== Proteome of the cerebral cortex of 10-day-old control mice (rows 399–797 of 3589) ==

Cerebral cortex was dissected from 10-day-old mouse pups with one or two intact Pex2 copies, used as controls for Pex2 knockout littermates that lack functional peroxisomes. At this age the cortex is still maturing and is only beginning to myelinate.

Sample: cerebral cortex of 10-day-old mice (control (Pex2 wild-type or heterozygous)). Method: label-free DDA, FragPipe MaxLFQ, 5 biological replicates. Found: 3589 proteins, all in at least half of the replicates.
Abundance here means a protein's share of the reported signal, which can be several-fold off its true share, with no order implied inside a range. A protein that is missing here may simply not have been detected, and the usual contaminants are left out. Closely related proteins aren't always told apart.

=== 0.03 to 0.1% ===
symbol	description
Acaca	Acetyl-CoA carboxylase 1
Acat2	Acetyl-CoA acetyltransferase, cytosolic
Ahsg	Alpha-2-HS-glycoprotein
Anp32a	Acidic leucine-rich nuclear phosphoprotein 32 family member A
Apoa1	Apolipoprotein A-I
Arf5	ADP-ribosylation factor 5
Arl8a	ADP-ribosylation factor-like protein 8A
Arl8b	ADP-ribosylation factor-like protein 8B
Atp1a2	Sodium/potassium-transporting ATPase subunit alpha-2
Atp2b2	Plasma membrane calcium-transporting ATPase 2
Atp6v1d	V-type proton ATPase subunit D
Atp6v1h	V-type proton ATPase subunit H
Blmh	Bleomycin hydrolase
Ca2	Carbonic anhydrase 2
Calb2	Calretinin
Cap1	Adenylyl cyclase-associated protein 1
Capzb	F-actin-capping protein subunit beta
Cdc42	Cell division control protein 42 homolog
Cisd1	CDGSH iron-sulfur domain-containing protein 1
Clta	Clathrin light chain A
Cltb	Clathrin light chain B
Cmpk1	UMP-CMP kinase
Coa7	Cytochrome c oxidase assembly factor 7
Coro1a	Coronin-1A
Cxadr	Coxsackievirus and adenovirus receptor homolog
Cyb5b	Cytochrome b5 type B
Dclk2	Serine/threonine-protein kinase DCLK2
Ddah1	N(G),N(G)-dimethylarginine dimethylaminohydrolase 1
Dlat	Dihydrolipoyllysine-residue acetyltransferase component of pyruvate dehydrogenase complex, mitochondrial
Dync1li1	Cytoplasmic dynein 1 light intermediate chain 1
Eif4a2	Eukaryotic initiation factor 4A-II
Fasn	Fatty acid synthase
Fh	Fumarate hydratase, mitochondrial
Fus	RNA-binding protein FUS
Grm5	Metabotropic glutamate receptor 5
Gstm1	Glutathione S-transferase Mu 1
H2bc21	Histone H2B type 2-E
Hnrnpc	Heterogeneous nuclear ribonucleoproteins C1/C2
Hspa9	Stress-70 protein, mitochondrial
Ipo7	Importin-7
Jpt1	Jupiter microtubule associated homolog 1
Kpnb1	Importin subunit beta-1
Lin7a	Protein lin-7 homolog A
Mapre1	Microtubule-associated protein RP/EB family member 1
Mapre3	Microtubule-associated protein RP/EB family member 3
Nap1l1	Nucleosome assembly protein 1-like 1
Nap1l4	Nucleosome assembly protein 1-like 4
Ncan	Neurocan core protein
Ncl	Nucleolin
Ndufa13	NADH dehydrogenase [ubiquinone] 1 alpha subcomplex subunit 13
Ndufa2	NADH dehydrogenase [ubiquinone] 1 alpha subcomplex subunit 2
Ndufv2	NADH dehydrogenase [ubiquinone] flavoprotein 2, mitochondrial
Nefl	Neurofilament light polypeptide
Nipsnap1	Protein NipSnap homolog 1
Npepps	Puromycin-sensitive aminopeptidase
Pabpc1	Polyadenylate-binding protein 1
Pacsin1	Protein kinase C and casein kinase substrate in neurons protein 1
Palm	Paralemmin-1
Pdia6	Protein disulfide-isomerase A6
Phb2	Prohibitin-2
Plec	Plectin
Plp1	Myelin proteolipid protein
Ppp1cb	Serine/threonine-protein phosphatase PP1-beta catalytic subunit
Prdx3	Thioredoxin-dependent peroxide reductase, mitochondrial
Prep	Prolyl endopeptidase
Psd3	PH and SEC7 domain-containing protein 3
Psma1	Proteasome subunit alpha type-1
Psma4	Proteasome subunit alpha type-4
Psma6	Proteasome subunit alpha type-6
Psma7	Proteasome subunit alpha type-7
Psmb1	Proteasome subunit beta type-1
Psmb4	Proteasome subunit beta type-4
Q8C3W1	Uncharacterized protein C1orf198 homolog
Rab14	Ras-related protein Rab-14
Rab5c	Ras-related protein Rab-5C
Ralb	Ras-related protein Ral-B
Rem2	GTP-binding protein REM 2
Rpl27	Large ribosomal subunit protein eL27
Rpl3	Large ribosomal subunit protein uL3
Rpl35	Large ribosomal subunit protein uL29
Rpl38	Large ribosomal subunit protein eL38
Rpl5	Large ribosomal subunit protein uL18
Rpl8	Large ribosomal subunit protein uL2
Rps10	Small ribosomal subunit protein eS10
Rps12	Small ribosomal subunit protein eS12
Rps13	Small ribosomal subunit protein uS15
Rps16	Small ribosomal subunit protein uS9
Rps24	Small ribosomal subunit protein eS24
Rps26	Small ribosomal subunit protein eS26
Rps28	Small ribosomal subunit protein eS28
Rps5	Small ribosomal subunit protein uS7
Rufy3	Protein RUFY3
Ryr2	Ryanodine receptor 2
Sar1b	Small COPII coat GTPase SAR1B
Scrn1	Secernin-1
Sdha	Succinate dehydrogenase [ubiquinone] flavoprotein subunit, mitochondrial
Sdhb	Succinate dehydrogenase [ubiquinone] iron-sulfur subunit, mitochondrial
Septin3	Neuronal-specific septin-3
Septin6	Septin-6
Set	Protein SET
Sfxn3	Sideroflexin-3
Slc12a5	Solute carrier family 12 member 5
Slc25a12	Electrogenic aspartate/glutamate antiporter SLC25A12, mitochondrial
Slc25a22	Mitochondrial glutamate carrier 1
Slc3a2	Amino acid transporter heavy chain SLC3A2
Slc6a11	Sodium- and chloride-dependent GABA transporter 3
Snrpd3	Small nuclear ribonucleoprotein Sm D3
Spock2	Testican-2
Srsf3	Serine/arginine-rich splicing factor 3
St13	Hsc70-interacting protein
Sucla2	Succinate--CoA ligase [ADP-forming] subunit beta, mitochondrial
Sv2a	Synaptic vesicle glycoprotein 2A
Syncrip	Heterogeneous nuclear ribonucleoprotein Q
Syngr1	Synaptogyrin-1
Taldo1	Transaldolase
Tardbp	TAR DNA-binding protein 43
Tmem35a	Novel acetylcholine receptor chaperone
Tmod2	Tropomodulin-2
Trim28	Transcription intermediary factor 1-beta
Tufm	Elongation factor Tu, mitochondrial
Ube2l3	Ubiquitin-conjugating enzyme E2 L3
Uqcrb	Cytochrome b-c1 complex subunit 7
Uqcrfs1	Cytochrome b-c1 complex subunit Rieske, mitochondrial
Uqcrq	Cytochrome b-c1 complex subunit 8
Usp5	Ubiquitin carboxyl-terminal hydrolase 5
Vapa	Vesicle-associated membrane protein-associated protein A
Vdac3	Non-selective voltage-gated ion channel VDAC3
Ybx1	Y-box-binding protein 1

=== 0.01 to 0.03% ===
gene name	description
Abcf1	ATP-binding cassette sub-family F member 1
Abi1	Abl interactor 1
Acad9	Complex I assembly factor ACAD9, mitochondrial
Acly	ATP-citrate synthase
Actn4	Alpha-actinin-4
Actr1b	Beta-centractin
Add2	Beta-adducin
Ahcyl1	S-adenosylhomocysteine hydrolase-like protein 1
Akr1a1	Aldo-keto reductase family 1 member A1
Alcam	CD166 antigen
Aldh1l1	Cytosolic 10-formyltetrahydrofolate dehydrogenase
Aldh2	Aldehyde dehydrogenase, mitochondrial
Alg2	Alpha-1,3/1,6-mannosyltransferase ALG2
Ank2	Ankyrin-2
Ap1b1	AP-1 complex subunit beta-1
Apoe	Apolipoprotein E
Arf4	ADP-ribosylation factor 4
Arl3	ADP-ribosylation factor-like protein 3
Arl6ip5	PRA1 family protein 3
Arpc1a	Actin-related protein 2/3 complex subunit 1A
Atic	Bifunctional purine biosynthesis protein ATIC
Atp1b2	Sodium/potassium-transporting ATPase subunit beta-2
Atp1b3	Sodium/potassium-transporting ATPase subunit beta-3
Atp6v1c1	V-type proton ATPase subunit C 1
Bin1	Myc box-dependent-interacting protein 1
Bsg	Basigin
Bzw1	eIF5-mimic protein 2
C2cd4c	C2 calcium-dependent domain-containing protein 4C
Cab39	Calcium-binding protein 39
Cadm2	Cell adhesion molecule 2
Cadm3	Cell adhesion molecule 3
Cadps	Calcium-dependent secretion activator 1
Camk2d	Calcium/calmodulin-dependent protein kinase type II subunit delta
Camk4	Calcium/calmodulin-dependent protein kinase type IV
Cand1	Cullin-associated NEDD8-dissociated protein 1
Caprin1	Caprin-1
Casp3	Caspase-3
Cbr1	Carbonyl reductase [NADPH] 1
Cbx3	Chromobox protein homolog 3
Cdh13	Cadherin-13
Cdk5	Cyclin-dependent kinase 5
Celf2	CUGBP Elav-like family member 2
Cend1	Cell cycle exit and neuronal differentiation protein 1
Cirbp	Cold-inducible RNA-binding protein
Cndp2	Cytosolic non-specific dipeptidase
Cnp	2',3'-cyclic-nucleotide 3'-phosphodiesterase
Coro1c	Coronin-1C
Cotl1	Coactosin-like protein
Cpne6	Copine-6
Ctnnb1	Catenin beta-1
Ctsd	Cathepsin D
Cttn	Src substrate cortactin
Cyc1	Cytochrome c1, heme protein, mitochondrial
Cyria	CYFIP-related Rac1 interactor A
Dctn1	Dynactin subunit 1
Dcx	Neuronal migration protein doublecortin
Ddost	Dolichyl-diphosphooligosaccharide--protein glycosyltransferase 48 kDa subunit
Ddx3x	ATP-dependent RNA helicase DDX3X
Dhx9	ATP-dependent RNA helicase A
Dlst	Dihydrolipoyllysine-residue succinyltransferase component of 2-oxoglutarate dehydrogenase complex, mitochondrial
Dmtn	Dematin
Dmxl2	DmX-like protein 2
Dnaja1	DnaJ homolog subfamily A member 1
Dnm1l	Dynamin-1-like protein
Dpp6	A-type potassium channel modulatory protein DPP6
Dvl1	Segment polarity protein dishevelled homolog DVL-1
Echs1	Enoyl-CoA hydratase, mitochondrial
Eef1d	Elongation factor 1-delta
Eif4h	Eukaryotic translation initiation factor 4H
Elavl1	ELAV-like protein 1
Elavl3	ELAV-like protein 3
Elavl4	ELAV-like protein 4
Elob	Elongin-B
Eloc	Elongin-C
Ensa	Alpha-endosulfine
Erp29	Endoplasmic reticulum resident protein 29
Etfa	Electron transfer flavoprotein subunit alpha, mitochondrial
Ewsr1	RNA-binding protein EWS
Fkbp3	Peptidyl-prolyl cis-trans isomerase FKBP3
Fth1	Ferritin heavy chain
Fubp1	Far upstream element-binding protein 1
Fxyd6	FXYD domain-containing ion transport regulator 6
Fyn	Tyrosine-protein kinase Fyn
Gatd3	Glutamine amidotransferase-like class 1 domain-containing protein 3, mitochondrial
Glrx3	Glutaredoxin-3
Gls	Glutaminase kidney isoform, mitochondrial
Gmfb	Glia maturation factor beta
Gna11	Guanine nucleotide-binding protein subunit alpha-11
Gng12	Guanine nucleotide-binding protein G(I)/G(S)/G(O) subunit gamma-12
Gpd1l	Glycerol-3-phosphate dehydrogenase 1-like protein
Gprin1	G protein-regulated inducer of neurite outgrowth 1
Gsk3b	Glycogen synthase kinase-3 beta
H1-0	Histone H1.0
Hdgfl3	Hepatoma-derived growth factor-related protein 3
Hmgb3	High mobility group protein B3
Hmgcs1	Hydroxymethylglutaryl-CoA synthase, cytoplasmic
Hnrnpa0	Heterogeneous nuclear ribonucleoprotein A0
Hnrnpm	Heterogeneous nuclear ribonucleoprotein M
Hnrnpul2	Heterogeneous nuclear ribonucleoprotein U-like protein 2
Hprt1	Hypoxanthine-guanine phosphoribosyltransferase
Hras	GTPase HRas
Hspa12a	Heat shock 70 kDa protein 12A
Hycc2	Hyccin 2
Idh3g	Isocitrate dehydrogenase [NAD] subunit gamma 1, mitochondrial
Ilf2	Interleukin enhancer-binding factor 2
Immt	MICOS complex subunit Mic60
Ina	Alpha-internexin
Itpa	Inosine triphosphate pyrophosphatase
Khdrbs1	KH domain-containing, RNA-binding, signal transduction-associated protein 1
Khdrbs3	KH domain-containing, RNA-binding, signal transduction-associated protein 3
Khsrp	Far upstream element-binding protein 2
Kif5c	Kinesin heavy chain isoform 5C
Kras	GTPase KRas
Lancl2	LanC-like protein 2
Lap3	Cytosol aminopeptidase
Letm1	Mitochondrial proton/calcium exchanger protein
Lmnb1	Lamin-B1
Lxn	Latexin
Lypla2	Acyl-protein thioesterase 2
Macroh2a1	Core histone macro-H2A.1
Macroh2a2	Core histone macro-H2A.2
Map1a	Microtubule-associated protein 1A
Map2k1	Dual specificity mitogen-activated protein kinase kinase 1
Map4	Microtubule-associated protein 4
Map6	Microtubule-associated protein 6
Mapk3	Mitogen-activated protein kinase 3
Mcam	Cell surface glycoprotein MUC18
Mpc2	Mitochondrial pyruvate carrier 2
Mpst	3-mercaptopyruvate sulfurtransferase
Msn	Moesin
Myef2	Myelin expression factor 2
Myl12b	Myosin regulatory light chain 12B
Myo5a	Unconventional myosin-Va
Napg	Gamma-soluble NSF attachment protein
Nav1	Neuron navigator 1
Naxe	NAD(P)H-hydrate epimerase
Ncam2	Neural cell adhesion molecule 2
Nckap1	Nck-associated protein 1
Ndrg3	Protein NDRG3
Ndrg4	Protein NDRG4
Ndufa12	NADH dehydrogenase [ubiquinone] 1 alpha subcomplex subunit 12
Ndufa7	NADH dehydrogenase [ubiquinone] 1 alpha subcomplex subunit 7
Ndufa9	NADH dehydrogenase [ubiquinone] 1 alpha subcomplex subunit 9, mitochondrial
Ndufb10	NADH dehydrogenase [ubiquinone] 1 beta subcomplex subunit 10
Ndufb4	NADH dehydrogenase [ubiquinone] 1 beta subcomplex subunit 4
Ndufb6	NADH dehydrogenase [ubiquinone] 1 beta subcomplex subunit 6
Ndufb9	NADH dehydrogenase [ubiquinone] 1 beta subcomplex subunit 9
Ndufs2	NADH dehydrogenase [ubiquinone] iron-sulfur protein 2, mitochondrial
Ndufs3	NADH dehydrogenase [ubiquinone] iron-sulfur protein 3, mitochondrial
Ndufs7	NADH dehydrogenase [ubiquinone] iron-sulfur protein 7, mitochondrial
Ndufs8	NADH dehydrogenase [ubiquinone] iron-sulfur protein 8, mitochondrial
Ndufv1	NADH dehydrogenase [ubiquinone] flavoprotein 1, mitochondrial
Nedd8	Ubiquitin-like protein NEDD8
Nomo1	BOS complex subunit NOMO1
Nrcam	Neuronal cell adhesion molecule
Nsfl1c	NSFL1 cofactor p47
Ogdh	2-oxoglutarate dehydrogenase complex component E1
Ola1	Obg-like ATPase 1
Omg	Oligodendrocyte-myelin glycoprotein
P4hb	Protein disulfide-isomerase
Pa2g4	Proliferation-associated protein 2G4
Pacs1	Phosphofurin acidic cluster sorting protein 1
Pafah1b2	Platelet-activating factor acetylhydrolase IB subunit alpha2
Pak3	Serine/threonine-protein kinase PAK 3
Pcp4	Calmodulin regulator protein PCP4
Pdap1	28 kDa heat- and acid-stable phosphoprotein
Pdia4	Protein disulfide-isomerase A4
Pdxp	Chronophin
Pea15	Astrocytic phosphoprotein PEA-15
Pfkm	ATP-dependent 6-phosphofructokinase, muscle type
Pfkp	ATP-dependent 6-phosphofructokinase, platelet type
Pgls	6-phosphogluconolactonase
Pgm2l1	Glucose 1,6-bisphosphate synthase
Phgdh	D-3-phosphoglycerate dehydrogenase
Phyhipl	Phytanoyl-CoA hydroxylase-interacting protein-like
Pi4ka	Phosphatidylinositol 4-kinase alpha
Pin1	Peptidyl-prolyl cis-trans isomerase NIMA-interacting 1
Pip4k2b	Phosphatidylinositol 5-phosphate 4-kinase type-2 beta
Pitpna	Phosphatidylinositol transfer protein alpha isoform
Pld3	5'-3' exonuclease PLD3
Plppr3	Phospholipid phosphatase-related protein type 3
Plppr4	Phospholipid phosphatase-related protein type 4
Ppid	Peptidyl-prolyl cis-trans isomerase D
Ppp1r1b	Protein phosphatase 1 regulatory subunit 1B
Ppp2r2a	Serine/threonine-protein phosphatase 2A 55 kDa regulatory subunit B alpha isoform
Ppp3r1	Calcineurin subunit B type 1
Prkaca	cAMP-dependent protein kinase catalytic subunit alpha
Prkcb	Protein kinase C beta type
Prkcg	Protein kinase C gamma type
Prrt2	Proline-rich transmembrane protein 2
Psat1	Phosphoserine aminotransferase
Psma2	Proteasome subunit alpha type-2
Psma3	Proteasome subunit alpha type-3
Psmb3	Proteasome subunit beta type-3
Psmb6	Proteasome subunit beta type-6
Psmb7	Proteasome subunit beta type-7
Psmc1	26S proteasome regulatory subunit 4
Psmc2	26S proteasome regulatory subunit 7
Psmc5	26S proteasome regulatory subunit 8
Psmc6	26S proteasome regulatory subunit 10B
Psmd12	26S proteasome non-ATPase regulatory subunit 12
Psmd14	26S proteasome non-ATPase regulatory subunit 14
Psmd2	26S proteasome non-ATPase regulatory subunit 2
Psmd4	26S proteasome non-ATPase regulatory subunit 4
Pspc1	Paraspeckle component 1
Ptbp2	Polypyrimidine tract-binding protein 2
Ptgds	Prostaglandin-H2 D-isomerase
Purb	Transcriptional regulator protein Pur-beta
Qdpr	Dihydropteridine reductase
Rab10	Ras-related protein Rab-10
Rab1b	Ras-related protein Rab-1B
Rab35	Ras-related protein Rab-35
Rab39b	Ras-related protein Rab-39B
Rab3c	Ras-related protein Rab-3C
Rab5a	Ras-related protein Rab-5A
Rab6b	Ras-related protein Rab-6B
Rad23b	UV excision repair protein RAD23 homolog B
Ranbp1	Ran-specific GTPase-activating protein
Rap1b	Ras-related protein Rap-1b
Rbbp4	Histone-binding protein RBBP4
Rcn2	Reticulocalbin-2
Rhoa	Transforming protein RhoA
Rhob	Rho-related GTP-binding protein RhoB
Rpl17	Large ribosomal subunit protein uL22
Rpl18a	Large ribosomal subunit protein eL20
Rpl22	Large ribosomal subunit protein eL22
Rpl9	Large ribosomal subunit protein uL6
Rpn1	Dolichyl-diphosphooligosaccharide--protein glycosyltransferase subunit 1
Rpn2	Dolichyl-diphosphooligosaccharide--protein glycosyltransferase subunit 2
Rps11	Small ribosomal subunit protein uS17
Rps15	Small ribosomal subunit protein uS19
Rps7	Small ribosomal subunit protein eS7
Sars1	Serine--tRNA ligase, cytoplasmic
Sec22b	Vesicle-trafficking protein SEC22b
Sfxn1	Sideroflexin-1
Sfxn5	Sideroflexin-5
Sh3bgrl	Adapter Sh3bgrl
Sirpa	Tyrosine-protein phosphatase non-receptor type substrate 1
Skp1	S-phase kinase-associated protein 1
Slc25a11	Mitochondrial 2-oxoglutarate/malate carrier protein
Slc4a4	Electrogenic sodium bicarbonate cotransporter 1
Smap1	Stromal membrane-associated protein 1
Snrnp200	U5 small nuclear ribonucleoprotein 200 kDa helicase
Snx3	Sorting nexin-3
Sorcs2	VPS10 domain-containing receptor SorCS2
Sptb	Spectrin beta chain, erythrocytic
Sri	Sorcin
Srm	Spermidine synthase
Srsf2	Serine/arginine-rich splicing factor 2
Srsf5	Serine/arginine-rich splicing factor 5
Srsf7	Serine/arginine-rich splicing factor 7
Ssrp1	FACT complex subunit SSRP1
Stip1	Stress-induced-phosphoprotein 1
Stx12	Syntaxin-12
Stx8	Syntaxin-8
Sub1	Activated RNA polymerase II transcriptional coactivator p15
Suclg1	Succinate--CoA ligase [ADP/GDP-forming] subunit alpha, mitochondrial
Tmed9	Transmembrane emp24 domain-containing protein 9
Tomm70	Mitochondrial import receptor subunit TOM70
Tppp	Tubulin polymerization-promoting protein
Trim3	Tripartite motif-containing protein 3
Tst	Thiosulfate sulfurtransferase
Ube2k	Ubiquitin-conjugating enzyme E2 K
Ube2m	NEDD8-conjugating enzyme Ubc12
Ubqln2	Ubiquilin-2
Uchl3	Ubiquitin carboxyl-terminal hydrolase isozyme L3
Uqcr10	Cytochrome b-c1 complex subunit 9
Vapb	Vesicle-associated membrane protein-associated protein B
Vat1	Synaptic vesicle membrane protein VAT-1 homolog
Vps29	Vacuolar protein sorting-associated protein 29
Ykt6	Synaptobrevin homolog YKT6